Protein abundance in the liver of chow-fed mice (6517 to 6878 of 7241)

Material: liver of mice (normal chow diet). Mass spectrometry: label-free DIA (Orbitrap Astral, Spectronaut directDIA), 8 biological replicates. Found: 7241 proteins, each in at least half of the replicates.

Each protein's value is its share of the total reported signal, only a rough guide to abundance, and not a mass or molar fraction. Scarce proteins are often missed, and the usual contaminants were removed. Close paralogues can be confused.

Phldb1 Pleckstrin homology-like domain family B member 1; 3.4 ppm
Sec31b Protein transport protein Sec31B; 3.4 ppm
Csrp2 Cysteine and glycine-rich protein 2; 3.4 ppm
Ptpre Receptor-type tyrosine-protein phosphatase epsilon; 3.4 ppm
Fbxw8 F-box/WD repeat-containing protein 8; 3.4 ppm
Axl Tyrosine-protein kinase receptor UFO; 3.4 ppm
Spats2 Spermatogenesis-associated serine-rich protein 2; 3.4 ppm
Zcchc17 Zinc finger CCHC domain-containing protein 17; 3.4 ppm
Cryab Alpha-crystallin B chain; 3.4 ppm
Rpp40 Ribonuclease P protein subunit p40; 3.4 ppm
Cflar CASP8 and FADD-like apoptosis regulator; 3.4 ppm
Tnfaip8 Tumor necrosis factor alpha-induced protein 8; 3.4 ppm
Cep41 Centrosomal protein of 41 kDa; 3.4 ppm
Trim65 E3 ubiquitin-protein ligase TRIM65; 3.4 ppm
Klc1 Kinesin light chain 1; 3.4 ppm
Rgs10 Regulator of G-protein signaling 10; 3.4 ppm
Nova2 RNA-binding protein Nova-2; 3.4 ppm
Caskin2 Caskin-2; 3.4 ppm
Srebf1 Sterol regulatory element-binding protein 1; 3.4 ppm
Ablim2 Actin-binding LIM protein 2; 3.4 ppm
Azi2 5-azacytidine-induced protein 2; 3.4 ppm
Prkcb Protein kinase C beta type; 3.3 ppm
Prxl2c Peroxiredoxin-like 2C; 3.3 ppm
Eloa Elongin-A; 3.3 ppm
Gdpd1 Lysophospholipase D GDPD1; 3.3 ppm
Lrrc32 Transforming growth factor beta activator LRRC32; 3.3 ppm
G0s2 G0/G1 switch protein 2; 3.3 ppm
Hck Tyrosine-protein kinase HCK; 3.3 ppm
Stk39 STE20/SPS1-related proline-alanine-rich protein kinase; 3.3 ppm
Ugt1a7 UDP-glucuronosyltransferase 1A7; 3.3 ppm
Nagpa N-acetylglucosamine-1-phosphodiester alpha-N-acetylglucosaminidase; 3.3 ppm
Zfyve19 Abscission/NoCut checkpoint regulator; 3.3 ppm
Clk3 Dual specificity protein kinase CLK3; 3.3 ppm
Fyn Tyrosine-protein kinase Fyn; 3.3 ppm
Llph Protein LLP homolog; 3.3 ppm
Ehbp1l1 EH domain-binding protein 1-like protein 1; 3.3 ppm
Thap12 52 kDa repressor of the inhibitor of the protein kinase; 3.3 ppm
Abcc4 ATP-binding cassette sub-family C member 4; 3.3 ppm
Ugcg Ceramide glucosyltransferase; 3.3 ppm
Col12a1 Collagen alpha-1(XII) chain; 3.3 ppm
Znf22 Zinc finger protein 22; 3.3 ppm
Fgd2 FYVE, RhoGEF and PH domain-containing protein 2; 3.3 ppm
Myzap Myocardial zonula adherens protein; 3.3 ppm
Nectin3 Nectin-3; 3.3 ppm
Orc4 Origin recognition complex subunit 4; 3.3 ppm
Map2k7 Dual specificity mitogen-activated protein kinase kinase 7; 3.3 ppm
Hpf1 Histone PARylation factor 1; 3.3 ppm
Kctd6 BTB/POZ domain-containing protein KCTD6; 3.3 ppm
Alkbh7 Alpha-ketoglutarate-dependent dioxygenase alkB homolog 7, mitochondrial; 3.3 ppm
Tti2 TELO2-interacting protein 2; 3.3 ppm
Q8BN57 Protein C3orf33 homolog; 3.3 ppm
Nipbl Nipped-B-like protein; 3.3 ppm
C1qb Complement C1q subcomponent subunit B; 3.3 ppm
Rfc1 Replication factor C subunit 1; 3.3 ppm
B1ARW8 Uncharacterized protein C1orf122 homolog; 3.3 ppm
Prkdc DNA-dependent protein kinase catalytic subunit; 3.3 ppm
Inpp4a Inositol polyphosphate-4-phosphatase type I A; 3.2 ppm
Ifit2 Interferon-induced protein with tetratricopeptide repeats 2; 3.2 ppm
Slc25a37 Mitoferrin-1; 3.2 ppm
Fem1aa Protein fem-1 homolog A-A; 3.2 ppm
Klhdc10 Kelch domain-containing protein 10; 3.2 ppm
Polr3e DNA-directed RNA polymerase III subunit RPC5; 3.2 ppm
Zdhhc6 Palmitoyltransferase ZDHHC6; 3.2 ppm
Hps6 BLOC-2 complex member HPS6; 3.2 ppm
Ankrd52 Serine/threonine-protein phosphatase 6 regulatory ankyrin repeat subunit C; 3.2 ppm
Cdan1 Codanin-1; 3.2 ppm
Arl6 ADP-ribosylation factor-like protein 6; 3.2 ppm
Smim8 Small integral membrane protein 8; 3.2 ppm
Tut4 Terminal uridylyltransferase 4; 3.2 ppm
Actr8 Actin-related protein 8; 3.2 ppm
Ttc33 Tetratricopeptide repeat protein 33; 3.2 ppm
Phc2 Polyhomeotic-like protein 2; 3.2 ppm
Bmp1 Bone morphogenetic protein 1; 3.2 ppm
Ltv1 Protein LTV1 homolog; 3.2 ppm
Sncg Gamma-synuclein; 3.2 ppm
Blzf1 Golgin-45; 3.2 ppm
Pus7l Pseudouridylate synthase PUS7L; 3.2 ppm
Ctf1 Cardiotrophin-1; 3.2 ppm
Colec12 Collectin-12; 3.2 ppm
Fpgt Fucose-1-phosphate guanylyltransferase; 3.2 ppm
Camlg Guided entry of tail-anchored proteins factor CAMLG; 3.2 ppm
Ankle2 Ankyrin repeat and LEM domain-containing protein 2; 3.2 ppm
Gbp5 Guanylate-binding protein 5; 3.2 ppm
Suds3 Sin3 histone deacetylase corepressor complex component SDS3; 3.2 ppm
Med11 Mediator of RNA polymerase II transcription subunit 11; 3.2 ppm
Mtmr3 Phosphatidylinositol-3,5-bisphosphate 3-phosphatase MTMR3; 3.2 ppm
Rbfa Putative ribosome-binding factor A, mitochondrial; 3.2 ppm
Ncoa1 Nuclear receptor coactivator 1; 3.2 ppm
St6galnac6 Alpha-N-acetylgalactosaminide alpha-2,6-sialyltransferase 6; 3.1 ppm
Tmem201 Transmembrane protein 201; 3.1 ppm
Ubash3b Ubiquitin-associated and SH3 domain-containing protein B; 3.1 ppm
Sik2 Serine/threonine-protein kinase SIK2; 3.1 ppm
Cfap36 Cilia- and flagella-associated protein 36; 3.1 ppm
Taok2 Serine/threonine-protein kinase TAO2; 3.1 ppm
Fbxo42 F-box only protein 42; 3.1 ppm
Cav2 Caveolin-2; 3.1 ppm
Smg8 Nonsense-mediated mRNA decay factor SMG8; 3.1 ppm
Evpl Envoplakin; 3.1 ppm
Plscr1 Phospholipid scramblase 1; 3.1 ppm
Ngdn Neuroguidin; 3.1 ppm
Zmat2 Zinc finger matrin-type protein 2; 3.1 ppm
Clip2 CAP-Gly domain-containing linker protein 2; 3.1 ppm
Pja2 E3 ubiquitin-protein ligase Praja-2; 3.1 ppm
Mgat5 Alpha-1,6-mannosylglycoprotein 6-beta-N-acetylglucosaminyltransferase A; 3.1 ppm
Rnf2 E3 ubiquitin-protein ligase RING2; 3.1 ppm
Mical1 [F-actin]-monooxygenase MICAL1; 3.1 ppm
Nsmaf Protein FAN; 3.1 ppm
Pign GPI ethanolamine phosphate transferase 1; 3.1 ppm
Atf2 Cyclic AMP-dependent transcription factor ATF-2; 3.1 ppm
Leng9 Leukocyte receptor cluster member 9; 3.1 ppm
Stard7 StAR-related lipid transfer protein 7, mitochondrial; 3.1 ppm
Epn2 Epsin-2; 3.1 ppm
Repin1 DNA-binding protein REPIN1; 3.1 ppm
Txnl4b Thioredoxin-like protein 4B; 3.1 ppm
Ttc17 Tetratricopeptide repeat protein 17; 3.1 ppm
Arl14ep ARL14 effector protein; 3.1 ppm
Impdh1 Inosine-5'-monophosphate dehydrogenase 1; 3.1 ppm
Bhlhe40 Class E basic helix-loop-helix protein 40; 3.1 ppm
Gngt2 Guanine nucleotide-binding protein G(I)/G(S)/G(O) subunit gamma-T2; 3.1 ppm
Adgrf5 Adhesion G protein-coupled receptor F5; 3.1 ppm
Rnf187 E3 ubiquitin-protein ligase RNF187; 3.1 ppm
Wipf1 WAS/WASL-interacting protein family member 1; 3.1 ppm
Nfrkb Nuclear factor related to kappa-B-binding protein; 3.1 ppm
Pcsk9 Proprotein convertase subtilisin/kexin type 9; 3.1 ppm
Was Actin nucleation-promoting factor WAS; 3.1 ppm
Selenom Selenoprotein M; 3.1 ppm
Dennd3 DENN domain-containing protein 3; 3.1 ppm
Pop4 Ribonuclease P protein subunit p29; 3.1 ppm
Papln Papilin; 3.1 ppm
Itm2c Integral membrane protein 2C; 3 ppm
Adam17 Disintegrin and metalloproteinase domain-containing protein 17; 3 ppm
Slc20a2 Sodium-dependent phosphate transporter 2; 3 ppm
Garem1 GRB2-associated and regulator of MAPK protein; 3 ppm
Tcap Telethonin; 3 ppm
Ercc4 DNA repair endonuclease XPF; 3 ppm
Rbm15b Putative RNA-binding protein 15B; 3 ppm
Akap8 A-kinase anchor protein 8; 3 ppm
Kcmf1 E3 ubiquitin-protein ligase KCMF1; 3 ppm
Oas3 2'-5'-oligoadenylate synthase 3; 3 ppm
Depdc5 GATOR1 complex protein DEPDC5; 3 ppm
Snip1 Smad nuclear-interacting protein 1; 3 ppm
Twnk Twinkle mtDNA helicase; 3 ppm
Usp46 Ubiquitin carboxyl-terminal hydrolase 46; 3 ppm
Cinp Cyclin-dependent kinase 2-interacting protein; 3 ppm
S100a8 Protein S100-A8; 3 ppm
Mppe1 Metallophosphoesterase 1; 3 ppm
Abcb1a ATP-dependent translocase ABCB1; 3 ppm
Fbxl15 F-box/LRR-repeat protein 15; 3 ppm
Lrp4 Low-density lipoprotein receptor-related protein 4; 3 ppm
Dram2 DNA damage-regulated autophagy modulator protein 2; 3 ppm
R3hdm2 R3H domain-containing protein 2; 3 ppm
Sec14l1 SEC14-like protein 1; 3 ppm
Map3k11 Mitogen-activated protein kinase kinase kinase 11; 3 ppm
Mbnl2 Muscleblind-like protein 2; 3 ppm
Dok1 Docking protein 1; 3 ppm
Mtrr Methionine synthase reductase; 3 ppm
Eef1a2 Elongation factor 1-alpha 2; 2.9 ppm
Far1 Fatty acyl-CoA reductase 1; 2.9 ppm
Nedd1 Protein NEDD1; 2.9 ppm
Accs 1-aminocyclopropane-1-carboxylate synthase-like protein 1; 2.9 ppm
Rad54l2 Helicase ARIP4; 2.9 ppm
Lin9 Protein lin-9 homolog; 2.9 ppm
Gas6 Growth arrest-specific protein 6; 2.9 ppm
Tmem209 Transmembrane protein 209; 2.9 ppm
Cxxc1 CXXC-type zinc finger protein 1; 2.9 ppm
Spty2d1 Protein SPT2 homolog; 2.9 ppm
Trim34b/Trim34a E3 ubiquitin-protein ligase TRIM34B; 2.9 ppm
Eif2ak4 eIF-2-alpha kinase GCN2; 2.9 ppm
Rnasel 2-5A-dependent ribonuclease; 2.9 ppm
Lsp1 Lymphocyte-specific protein 1; 2.9 ppm
Mcm2 DNA replication licensing factor MCM2; 2.9 ppm
Tnfaip2 Tumor necrosis factor alpha-induced protein 2; 2.9 ppm
Rhou Rho-related GTP-binding protein RhoU; 2.9 ppm
Znf593 Zinc finger protein 593; 2.9 ppm
Myo9a Unconventional myosin-IXa; 2.9 ppm
Rcsd1 CapZ-interacting protein; 2.9 ppm
Aqp4 Aquaporin-4; 2.9 ppm
Ccndbp1 Cyclin-D1-binding protein 1; 2.9 ppm
Ddx55 ATP-dependent RNA helicase DDX55; 2.9 ppm
Pip5k1a Phosphatidylinositol 4-phosphate 5-kinase type-1 alpha; 2.9 ppm
Rif1 Telomere-associated protein RIF1; 2.9 ppm
Pls1 Plastin-1; 2.9 ppm
Cd200 OX-2 membrane glycoprotein; 2.9 ppm
Cic Protein capicua homolog; 2.9 ppm
Wwp1 NEDD4-like E3 ubiquitin-protein ligase WWP1; 2.9 ppm
Irf2bp1 Interferon regulatory factor 2-binding protein 1; 2.9 ppm
Stard3 StAR-related lipid transfer protein 3; 2.9 ppm
Ankh Mineralization regulator ANKH; 2.9 ppm
Cela2a Chymotrypsin-like elastase family member 2A; 2.9 ppm
Ints15 Integrator complex subunit 15; 2.8 ppm
Asxl2 Putative Polycomb group protein ASXL2; 2.8 ppm
Bloc1s6 Biogenesis of lysosome-related organelles complex 1 subunit 6; 2.8 ppm
Pld2 Phospholipase D2; 2.8 ppm
Abca3 Phospholipid-transporting ATPase ABCA3; 2.8 ppm
Mast3 Microtubule-associated serine/threonine-protein kinase 3; 2.8 ppm
Zfyve16 Zinc finger FYVE domain-containing protein 16; 2.8 ppm
Samd4b Protein Smaug homolog 2; 2.8 ppm
Pitpnm1 Membrane-associated phosphatidylinositol transfer protein 1; 2.8 ppm
Map3k7 Mitogen-activated protein kinase kinase kinase 7; 2.8 ppm
S100b Protein S100-B; 2.8 ppm
Cmip C-Maf-inducing protein; 2.8 ppm
Sowahc Ankyrin repeat domain-containing protein SOWAHC; 2.8 ppm
Lrp5 Low-density lipoprotein receptor-related protein 5; 2.8 ppm
Lcp2 Lymphocyte cytosolic protein 2; 2.8 ppm
Cwc15 Spliceosome-associated protein CWC15 homolog; 2.8 ppm
Yju2 Splicing factor YJU2; 2.8 ppm
Fam234b Protein FAM234B; 2.8 ppm
Rnpepl1 Aminopeptidase RNPEPL1; 2.8 ppm
Rad17 Cell cycle checkpoint protein RAD17; 2.8 ppm
Slc23a2 Solute carrier family 23 member 2; 2.8 ppm
Gmip GEM-interacting protein; 2.8 ppm
Myo1f Unconventional myosin-If; 2.8 ppm
Slc25a39 Mitochondrial glutathione transporter SLC25A39; 2.8 ppm
Chmp2b Charged multivesicular body protein 2b; 2.8 ppm
Tbc1d7 TBC1 domain family member 7; 2.8 ppm
Rel Proto-oncogene c-Rel; 2.8 ppm
Mrtfb Myocardin-related transcription factor B; 2.8 ppm
Rxrb Retinoic acid receptor RXR-beta; 2.8 ppm
Arel1 Apoptosis-resistant E3 ubiquitin protein ligase 1; 2.8 ppm
Nsmce3 Non-structural maintenance of chromosomes element 3 homolog; 2.8 ppm
Cd48 CD48 antigen; 2.8 ppm
Lrrc3 Leucine-rich repeat-containing protein 3; 2.8 ppm
Polr3c DNA-directed RNA polymerase III subunit RPC3; 2.8 ppm
Nhsl3 NHS-like protein 3; 2.7 ppm
Mical3 [F-actin]-monooxygenase MICAL3; 2.7 ppm
Rilpl1 RILP-like protein 1; 2.7 ppm
Bltp2 Bridge-like lipid transfer protein family member 2; 2.7 ppm
Pla1a Phospholipase A1 member A; 2.7 ppm
Nbn Nibrin; 2.7 ppm
Smyd2 N-lysine methyltransferase SMYD2; 2.7 ppm
Rab30 Ras-related protein Rab-30; 2.7 ppm
Trir Telomerase RNA component interacting RNase; 2.7 ppm
Sun1 SUN domain-containing protein 1; 2.7 ppm
Tbc1d32 Protein broad-minded; 2.7 ppm
Aldh18a1 Delta-1-pyrroline-5-carboxylate synthase; 2.7 ppm
Ncoa7 Nuclear receptor coactivator 7; 2.7 ppm
Slc1a5 Neutral amino acid transporter B(0); 2.7 ppm
Ppp1r9b Neurabin-2; 2.7 ppm
Rtn1 Reticulon-1; 2.7 ppm
Gpihbp1 Glycosylphosphatidylinositol-anchored high density lipoprotein-binding protein 1; 2.7 ppm
Tlr2 Toll-like receptor 2; 2.7 ppm
Irf2bp2 Interferon regulatory factor 2-binding protein 2; 2.7 ppm
Abcc1 Multidrug resistance-associated protein 1; 2.7 ppm
Ppp4r3b Serine/threonine-protein phosphatase 4 regulatory subunit 3B; 2.7 ppm
Noct Nocturnin; 2.7 ppm
Pom121 Nuclear envelope pore membrane protein POM 121; 2.7 ppm
Tmc6 Transmembrane channel-like protein 6; 2.7 ppm
Nphp3 Nephrocystin-3; 2.7 ppm
Gsdme Gasdermin-E; 2.7 ppm
Timp3 Metalloproteinase inhibitor 3; 2.7 ppm
Camkk2 Calcium/calmodulin-dependent protein kinase kinase 2; 2.7 ppm
Hif1an Hypoxia-inducible factor 1-alpha inhibitor; 2.7 ppm
Glipr2 Golgi-associated plant pathogenesis-related protein 1; 2.7 ppm
Hspb6 Heat shock protein beta-6; 2.7 ppm
Rrp7a Ribosomal RNA-processing protein 7 homolog A; 2.7 ppm
Trmt10a tRNA methyltransferase 10 homolog A; 2.7 ppm
Serpina7 Thyroxine-binding globulin; 2.6 ppm
Plxdc2 Plexin domain-containing protein 2; 2.6 ppm
Raet1d Retinoic acid early-inducible protein 1-delta; 2.6 ppm
Mlf2 Myeloid leukemia factor 2; 2.6 ppm
Wiz Protein Wiz; 2.6 ppm
Dpcd Protein DPCD; 2.6 ppm
Fbh1 F-box DNA helicase 1; 2.6 ppm
Mknk1 MAP kinase-interacting serine/threonine-protein kinase 1; 2.6 ppm
Pde3a cGMP-inhibited 3',5'-cyclic phosphodiesterase 3A; 2.6 ppm
Tmem131l Transmembrane protein 131-like; 2.6 ppm
Ppm1h Protein phosphatase 1H; 2.6 ppm
Ampd3 AMP deaminase 3; 2.6 ppm
Septin5 Septin-5; 2.6 ppm
Med17 Mediator of RNA polymerase II transcription subunit 17; 2.6 ppm
Lig1 DNA ligase 1; 2.6 ppm
Tmprss13 Transmembrane protease serine 13; 2.6 ppm
Lsm14a Protein LSM14 homolog A; 2.6 ppm
Fam185a Protein FAM185A; 2.6 ppm
Cetn3 Centrin-3; 2.6 ppm
Nfatc2ip NFATC2-interacting protein; 2.6 ppm
Islr Immunoglobulin superfamily containing leucine-rich repeat protein; 2.6 ppm
Fkbp10 Peptidyl-prolyl cis-trans isomerase FKBP10; 2.6 ppm
Clcn7 H(+)/Cl(-) exchange transporter 7; 2.6 ppm
Sbf2 Myotubularin-related protein 13; 2.6 ppm
Notch1 Neurogenic locus notch homolog protein 1; 2.6 ppm
Prelid1 PRELI domain-containing protein 1, mitochondrial; 2.6 ppm
Ep400 E1A-binding protein p400; 2.6 ppm
Uqcc4 Ubiquinol-cytochrome c reductase complex assembly factor 4; 2.6 ppm
Marchf1 E3 ubiquitin-protein ligase MARCHF1; 2.6 ppm
Tubgcp6 Gamma-tubulin complex component 6; 2.6 ppm
Cbx5 Chromobox protein homolog 5; 2.6 ppm
Art3 Ecto-ADP-ribosyltransferase 3; 2.6 ppm
Ncoa2 Nuclear receptor coactivator 2; 2.6 ppm
Angptl4 Angiopoietin-related protein 4; 2.6 ppm
Qtrt2 Queuine tRNA-ribosyltransferase accessory subunit 2; 2.6 ppm
Rbm33 RNA-binding protein 33; 2.5 ppm
Mfsd2a Sodium-dependent lysophosphatidylcholine symporter 1; 2.5 ppm
Fcf1 rRNA-processing protein FCF1 homolog; 2.5 ppm
Mef2d Myocyte-specific enhancer factor 2D; 2.5 ppm
Nes Nestin; 2.5 ppm
Tgs1 Trimethylguanosine synthase; 2.5 ppm
Mthfsd Methenyltetrahydrofolate synthase domain-containing protein; 2.5 ppm
Reck Reversion-inducing cysteine-rich protein with Kazal motifs; 2.5 ppm
Pdk3 [Pyruvate dehydrogenase (acetyl-transferring)] kinase isozyme 3, mitochondrial; 2.5 ppm
Arid5b AT-rich interactive domain-containing protein 5B; 2.5 ppm
Ocrl Inositol polyphosphate 5-phosphatase OCRL; 2.5 ppm
Tmem9 Proton-transporting V-type ATPase complex assembly regulator TMEM9; 2.5 ppm
Poglut2 Protein O-glucosyltransferase 2; 2.5 ppm
Rapgef2 Rap guanine nucleotide exchange factor 2; 2.5 ppm
Tbc1d25 TBC1 domain family member 25; 2.5 ppm
Podxl Podocalyxin; 2.5 ppm
Atm Serine-protein kinase ATM; 2.5 ppm
Epx Eosinophil peroxidase; 2.5 ppm
Inpp5k Inositol polyphosphate 5-phosphatase K; 2.5 ppm
Cnnm4 Metal transporter CNNM4; 2.4 ppm
Cstf2t Cleavage stimulation factor subunit 2 tau variant; 2.4 ppm
Upp1 Uridine phosphorylase 1; 2.4 ppm
Rab34 Ras-related protein Rab-34; 2.4 ppm
Mapre2 Microtubule-associated protein RP/EB family member 2; 2.4 ppm
Esr1 Estrogen receptor; 2.4 ppm
Scamp2 Secretory carrier-associated membrane protein 2; 2.4 ppm
Rabepk Rab9 effector protein with kelch motifs; 2.4 ppm
Tbp TATA-box-binding protein; 2.4 ppm
Wdr70 WD repeat-containing protein 70; 2.4 ppm
Irak3 Interleukin-1 receptor-associated kinase 3; 2.4 ppm
Pkp3 Plakophilin-3; 2.4 ppm
Gtdc1 tRNA-queuosine alpha-mannosyltransferase; 2.4 ppm
Ppp1r14a Protein phosphatase 1 regulatory subunit 14A; 2.4 ppm
Slc9a9 Sodium/hydrogen exchanger 9; 2.4 ppm
Mtss2 Protein MTSS 2; 2.4 ppm
Itgam Integrin alpha-M; 2.4 ppm
Gorab RAB6-interacting golgin; 2.4 ppm
Ebna1bp2 Probable rRNA-processing protein EBP2; 2.4 ppm
Vwa1 von Willebrand factor A domain-containing protein 1; 2.4 ppm
Zfp91 E3 ubiquitin-protein ligase ZFP91; 2.4 ppm
Atg4c Cysteine protease ATG4C; 2.4 ppm
Mdc1 Mediator of DNA damage checkpoint protein 1; 2.4 ppm
Ext1 Exostosin-1; 2.4 ppm
Baz1a Bromodomain adjacent to zinc finger domain protein 1A; 2.4 ppm
Alpl Alkaline phosphatase, tissue-nonspecific isozyme; 2.4 ppm
Ercc5 DNA excision repair protein ERCC-5; 2.4 ppm
Actr5 Actin-related protein 5; 2.4 ppm
Tnrc6b Trinucleotide repeat-containing gene 6B protein; 2.4 ppm
Erg Transcriptional regulator ERG; 2.4 ppm
Ddx24 ATP-dependent RNA helicase DDX24; 2.4 ppm
Gng7 Guanine nucleotide-binding protein G(I)/G(S)/G(O) subunit gamma-7; 2.4 ppm
Setdb1 Histone-lysine N-methyltransferase SETDB1; 2.4 ppm
Pdp1 [Pyruvate dehydrogenase [acetyl-transferring]]-phosphatase 1, mitochondrial; 2.3 ppm
Myom3 Myomesin-3; 2.3 ppm
Chd1l Chromodomain-helicase-DNA-binding protein 1-like; 2.3 ppm
Q3TQI7 Splicing factor C9orf78 homolog; 2.3 ppm
Flcn Folliculin; 2.3 ppm
Pik3r2 Phosphatidylinositol 3-kinase regulatory subunit beta; 2.3 ppm
Plxna2 Plexin-A2; 2.3 ppm
Sesn3 Sestrin-3; 2.3 ppm
Reln Reelin; 2.3 ppm
Fut11 GDP-fucose protein O-fucosyltransferase 4; 2.3 ppm
Atp2b2 Plasma membrane calcium-transporting ATPase 2; 2.3 ppm
Kifc3 Kinesin-like protein KIFC3; 2.3 ppm
Cep97 Centrosomal protein of 97 kDa; 2.3 ppm
Hltf Helicase-like transcription factor; 2.3 ppm
Elp5 Elongator complex protein 5; 2.3 ppm
Lyrm9 LYR motif-containing protein 9; 2.3 ppm
Ikbip Inhibitor of nuclear factor kappa-B kinase-interacting protein; 2.3 ppm
Plekha8 Pleckstrin homology domain-containing family A member 8; 2.3 ppm
Fmnl1 Formin-like protein 1; 2.3 ppm